Title: PF3D7_1002200 Tryptophan-rich antigen 3 in Plasmodium falciparum

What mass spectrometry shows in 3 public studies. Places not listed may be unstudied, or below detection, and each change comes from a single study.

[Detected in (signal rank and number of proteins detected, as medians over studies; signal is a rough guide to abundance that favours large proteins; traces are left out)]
gametocytes  rank 2200 of 4300 (1 study)
cultured cells  rank 2100 of 3500 (1 study)
asexual blood stage (Plasmodium falciparum with Homo sapiens)  rank 3900 of 5900 (1 study)

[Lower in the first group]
Plasmodium falciparum IGP2 gametocytes in cultured human red blood cells; DPL deletion vs wild type, day 6: 1.6x (n=4)